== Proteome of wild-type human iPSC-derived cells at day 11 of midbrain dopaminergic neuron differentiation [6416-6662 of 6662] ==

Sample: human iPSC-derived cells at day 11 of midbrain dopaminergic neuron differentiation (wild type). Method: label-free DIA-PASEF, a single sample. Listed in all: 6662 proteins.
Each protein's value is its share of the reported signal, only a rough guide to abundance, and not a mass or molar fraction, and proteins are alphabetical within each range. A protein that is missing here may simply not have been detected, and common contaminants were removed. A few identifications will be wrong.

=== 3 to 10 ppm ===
Protein ABHD13 (ABHD13); (Lyso)-N-acylphosphatidylethanolamine lipase (ABHD4); Actin-binding LIM protein 1 (ABLIM1); ADAMTS-like protein 4 (ADAMTSL4); tRNA-specific adenosine deaminase 2 (ADAT2); Adhesion G protein-coupled receptor L1 (ADGRL1); Actin filament-associated protein 1 (AFAP1); A-kinase anchor protein 1, mitochondrial (AKAP1); Dol-P-Man:Man(7)GlcNAc(2)-PP-Dol alpha-1,6-mannosyltransferase (ALG12); Anaphase-promoting complex subunit 16 (ANAPC16); Ankyrin repeat domain-containing protein 49 (ANKRD49); Anthrax toxin receptor 2 (ANTXR2); Aldehyde oxidase (AOX1); AP-4 complex subunit beta-1 (AP4B1); Rho GTPase-activating protein 42 (ARHGAP42); Ankyrin repeat and SOCS box protein 3 (ASB3); Putative Polycomb group protein ASXL2 (ASXL2); Atlastin-1 (ATL1); Lipid droplet-regulating VLDL assembly factor AUP1 (AUP1); Autism susceptibility gene 2 protein (AUTS2); Ubiquitin carboxyl-terminal hydrolase BAP1 (BAP1); Bridge-like lipid transfer protein family member 3B (BLTP3B); BCL2/adenovirus E1B 19 kDa protein-interacting protein 3-like (BNIP3L); Calcium/calmodulin-dependent protein kinase type 1D (CAMK1D); Calmodulin-lysine N-methyltransferase (CAMKMT); Coiled-coil and C2 domain-containing protein 1A (CC2D1A); Thyroid transcription factor 1-associated protein 26 (CCDC59).
Cyclin-Y (CCNY); CDAN1-interacting nuclease 1 (CDIN1); Major centromere autoantigen B (CENPB); Centromere protein I (CENPI); Centromere protein K (CENPK); Centromere protein T (CENPT); Rab proteins geranylgeranyltransferase component A 1 (CHM); Cyclin-dependent kinase 2-interacting protein (CINP); Cap-specific mRNA (nucleoside-2'-O-)-methyltransferase 2 (CMTR2); Metal transporter CNNM4 (CNNM4); Centlein (CNTLN); Atypical kinase COQ8B, mitochondrial (COQ8B); Cytoplasmic polyadenylation element-binding protein 4 (CPEB4/CPEB2/CPEB3); Cortactin-binding protein 2 (CTTNBP2); DCN1-like protein 3 (DCUN1D3); Peroxisomal 2,4-dienoyl-CoA reductase [(3E)-enoyl-CoA-producing] (DECR2); DET1 homolog (DET1); Divergent protein kinase domain 1B (DIPK1B); Protein DOP1B (DOP1B); tRNA-uridine aminocarboxypropyltransferase 1 (DTWD1); tRNA-dihydrouridine(20a/20b) synthase [NAD(P)+]-like (DUS4L); Segment polarity protein dishevelled homolog DVL-1 (DVL1/DVL1P1); Dysferlin (DYSF); Transcription factor E2F6 (E2F6); Bis(5'-adenosyl)-triphosphatase ENPP4 (ENPP4); EGF domain-specific O-linked N-acetylglucosamine transferase (EOGT); N-acetyltransferase ESCO1 (ESCO1).
Transcription factor ETV6 (ETV6); Serine protease FAM111B (FAM111B); Soluble lamin-associated protein of 75 kDa (FAM169A); Fanconi anemia group A protein (FANCA); Fanconi anemia group E protein (FANCE); F-box only protein 17 (FBXO17); F-box/WD repeat-containing protein 2 (FBXW2); FIGNL1-interacting regulator of recombination and mitosis (FIRRM); Forkhead box protein J3 (FOXJ3); GRB2-associated-binding protein 2 (GAB2); GTP cyclohydrolase 1 feedback regulatory protein (GCHFR); G patch domain-containing protein 1 (GPATCH1); Protein GPR107 (GPR107); Glutamate receptor-interacting protein 1 (GRIP1); Putative GTP-binding protein 6 (GTPBP6); Histone deacetylase 4 (HDAC4); HIRA-interacting protein 3 (HIRIP3); HMG domain-containing protein 4 (HMGXB4); HSPB1-associated protein 1 (HSPBAP1); Intraflagellar transport protein 43 homolog (IFT43); Insulin-like growth factor-binding protein 7 (IGFBP7); Immunoglobulin superfamily member 3 (IGSF3); Inhibitor of growth protein 5 (ING5); Integrin alpha-2 (ITGA2); Inositol 1,4,5-trisphosphate-gated calcium channel ITPR3 (ITPR3); 2-oxoglutarate and iron-dependent oxygenase JMJD4 (JMJD4); Kelch repeat and BTB domain-containing protein 7 (KBTBD7).
BTB/POZ domain-containing protein KCTD18 (KCTD18); Lysine-specific demethylase 6B (KDM6B); Kinesin-like protein KIF13A (KIF13A); Histone-lysine N-methyltransferase 2C (KMT2C); La-related protein 6 (LARP6); Plastin-2 (LCP1); Beta-1,3-N-acetylglucosaminyltransferase lunatic fringe (LFNG); Leucine-rich repeat-containing protein 49 (LRRC49); MAP kinase-activating death domain protein (MADD); Melanoma-associated antigen D4 (MAGED4); Alpha-mannosidase 2x (MAN2A2); Mitogen-activated protein kinase kinase kinase 20 (MAP3K20); Mitogen-activated protein kinase 11 (MAPK11); Target of rapamycin complex 2 subunit MAPKAP1 (MAPKAP1); Methionine--tRNA ligase, mitochondrial (MARS2); Chromatin modification-related protein MEAF6 (MEAF6); RNA-binding E3 ubiquitin-protein ligase MEX3C (MEX3C); Alpha-1,6-mannosylglycoprotein 6-beta-N-acetylglucosaminyltransferase A (MGAT5); Cobalamin trafficking protein CblD (MMADHC); Mitochondrial pyruvate carrier 2 (MPC2); Large ribosomal subunit protein mL66 (MRPS18A); Transcription termination factor 3, mitochondrial (MTERF3); 5-taurinomethyluridine-[tRNA] synthase subunit MTO1, mitochondrial (MTO1); Peptide chain release factor 1, mitochondrial (MTRF1); N-alpha-acetyltransferase 40 (NAA40); Neurocan core protein (NCAN); Protein NCBP2AS2 (NCBP2AS2).
Complex I intermediate-associated protein 30, mitochondrial (NDUFAF1); Neurofilament light polypeptide (NEFL); Nidogen-2 (NID2); Nephrocystin-3 (NPHP3); Iron-sulfur cluster transfer protein NUBPL (NUBPL); Bifunctional 3'-phosphoadenosine 5'-phosphosulfate synthase 2 (PAPSS2); Partitioning defective 6 homolog gamma (PARD6G); Protein mono-ADP-ribosyltransferase PARP4 (PARP4); Polycomb group RING finger protein 1 (PCGF1); Pecanex-like protein 3 (PCNX3); Procollagen C-endopeptidase enhancer 1 (PCOLCE); Peroxisomal ATPase PEX6 (PEX6); GPI ethanolamine phosphate transferase 3, catalytic subunit (PIGO); Phosphatidylinositol 4,5-bisphosphate 3-kinase catalytic subunit alpha isoform (PIK3CA); Phosphatidylinositol 3-kinase regulatory subunit beta (PIK3R2); Zinc finger protein PLAGL2 (PLAGL2); DNA polymerase lambda (POLL); DNA-directed RNA polymerase III subunit RPC7 (POLR3G); Protein O-linked-mannose beta-1,4-N-acetylglucosaminyltransferase 2 (POMGNT2); Protein O-mannosyl-transferase 2 (POMT2); Protein kinase C delta type (PRKCD); PRKR-interacting protein 1 (PRKRIP1); Proline and serine-rich protein 1 (PROSER1); PH and SEC7 domain-containing protein 3 (PSD3); Proline-serine-threonine phosphatase-interacting protein 2 (PSTPIP2); Protein tyrosine phosphatase domain-containing protein 1 (PTPDC1); PWWP domain-containing protein 2A (PWWP2A).
R3H domain-containing protein 1 (R3HDM1); Ras-related protein Rab-30 (RAB30); Ras-related protein Rab-43 (RAB43); Rap guanine nucleotide exchange factor 2 (RAPGEF2); Ras GTPase-activating protein 2 (RASA2); Probable RNA-binding protein 23 (RBM23); RCC1 and BTB domain-containing protein 1 (RCBTB1); RELT-like protein 1 (RELL1); Riboflavin kinase (RFK); Raftlin (RFTN1); Regulator of G-protein signaling 12 (RGS12); E3 ubiquitin-protein ligase RLIM (RLIM); Retinitis pigmentosa 9 protein (RP9); Ribonuclease P protein subunit p14 (RPP14); Ribosomal protein S6 kinase beta-2 (RPS6KB2); RUN and FYVE domain-containing protein 2 (RUFY2); RUN domain-containing protein 1 (RUNDC1); Sphingosine 1-phosphate receptor 2 (S1PR2); S-adenosylmethionine sensor upstream of mTORC1 (SAMTOR); Scavenger receptor class A member 3 (SCARA3); Protein SERAC1 (SERAC1); Sigma non-opioid intracellular receptor 1 (SIGMAR1); Protein smoothened (SMO); Synaptosomal-associated protein 47 (SNAP47); Sorting nexin-11 (SNX11); Sorting nexin-14 (SNX14); Transcription factor SOX-9 (SOX9).
Protein spire homolog 1 (SPIRE1); Testican-2 (SPOCK2); Signal peptide peptidase-like 2B (SPPL2B); Sulfotransferase 1A1 (SULT1A1); Nesprin-1 (SYNE1); Transcriptional adapter 3 (TADA3); Protein TANC1 (TANC1); TRAF family member-associated NF-kappa-B activator (TANK); 3'-5' RNA nuclease TATDN2 (TATDN2); TBC1 domain family member 2B (TBC1D2B); Tectonin beta-propeller repeat-containing protein 1 (TECPR1); Poly(A) RNA polymerase GLD2 (TENT2); Testis-expressed protein 30 (TEX30); TLC domain-containing protein 3A (TLCD3A); Translation machinery-associated protein 7 (TMA7); Transmembrane protein 120A (TMEM120A); Transmembrane protein 169 (TMEM169); Transmembrane protein 223 (TMEM223); Transmembrane protein 94 (TMEM94); Tumor necrosis factor receptor superfamily member 11B (TNFRSF11B); Trinucleotide repeat-containing gene 18 protein (TNRC18); Trinucleotide repeat-containing gene 6C protein (TNRC6C); tRNA (guanine(10)-N(2))-methyltransferase TRMT11 (TRMT11); Short transient receptor potential channel 4-associated protein (TRPC4AP); Thiosulfate:glutathione sulfurtransferase (TSTD1); Tubulin monoglutamylase TTLL4 (TTLL4); Protein tweety homolog 3 (TTYH3).
Thioredoxin domain-containing protein 16 (TXNDC16); tRNA wybutosine-synthesizing protein 5 (TYW5); Ubiquitin-conjugating enzyme E2 J2 (UBE2J2); Ubiquitin carboxyl-terminal hydrolase 32 (USP32); Intermembrane lipid transfer protein VPS13D (VPS13D); Vacuolar protein sorting-associated protein 37A (VPS37A); WD repeat and FYVE domain-containing protein 2 (WDFY2); WD repeat-containing protein WRAP73 (WRAP73); Splicing factor YJU2 (YJU2); Zinc finger CCHC-type and RNA-binding motif-containing protein 1 (ZCRB1); DBF4-type zinc finger-containing protein 2 (ZDBF2); Palmitoyltransferase ZDHHC5 (ZDHHC5); Protein zer-1 homolog (ZER1); Zinc finger protein 280D (ZNF280D); Zinc finger protein 3 (ZNF3); Zinc finger protein 589 (ZNF589); Zinc finger protein 664 (ZNF664); DNA annealing helicase and endonuclease ZRANB3 (ZRANB3).

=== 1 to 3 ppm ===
Mitochondrial potassium channel ATP-binding subunit (ABCB8); Lysophosphatidic acid phosphatase type 6 (ACP6); Adenylate cyclase type 6 (ADCY6); AP-1 complex subunit mu-2 (AP1M2); BTB/POZ domain-containing protein 9 (BTBD9); Cocaine esterase (CES2); Cip1-interacting zinc finger protein (CIZ1); C-type lectin domain family 11 member A (CLEC11A); Protein diaphanous homolog 3 (DIAPH3); Dixin (DIXDC1); Protein downstream neighbor of Son (DONSON); Dual specificity protein phosphatase 15 (DUSP15); N-acetylglucosamine-1-phosphotransferase subunits alpha/beta (GNPTAB); Inositol 1,4,5-trisphosphate receptor-interacting protein (ITPRIP); Neural cell adhesion molecule L1 (L1CAM).
Protein lin-9 homolog (LIN9); Serine/threonine-protein kinase MARK1 (MARK1); Mediator of RNA polymerase II transcription subunit 6 (MED6); E3 ubiquitin-protein ligase makorin-1 (MKRN1); Small ribosomal subunit protein uS10m (MRPS10); Inactive tyrosine-protein kinase PEAK1 (PEAK1); DNA-directed RNA polymerase III subunit RPC8 (POLR3H); Protein O-linked-mannose beta-1,2-N-acetylglucosaminyltransferase 1 (POMGNT1); Paired mesoderm homeobox protein 1 (PRRX1/PRRX2); Ras-associated and pleckstrin homology domains-containing protein 1 (RAPH1); Ribonuclease H1 (RNASEH1); Myotubularin-related protein 13 (SBF2); Sugar phosphate exchanger 3 (SLC37A3); Sorting nexin-24 (SNX24); V-type proton ATPase 116 kDa subunit a 3 (TCIRG1).
Tumor necrosis factor receptor superfamily member 21 (TNFRSF21); Poly [ADP-ribose] polymerase tankyrase-1 (TNKS); Mitochondrial import receptor subunit TOM5 homolog (TOMM5); Two pore channel protein 1 (TPCN1); E3 ubiquitin-protein ligase TRAF7 (TRAF7); E3 ubiquitin-protein ligase TRIM13 (TRIM13); Neurosecretory protein VGF (VGF); Zinc finger protein 501 (ZNF501); Zinc finger SWIM domain-containing protein 8 (ZSWIM8).

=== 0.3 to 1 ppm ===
Zinc finger homeobox protein 4 (ZFHX4).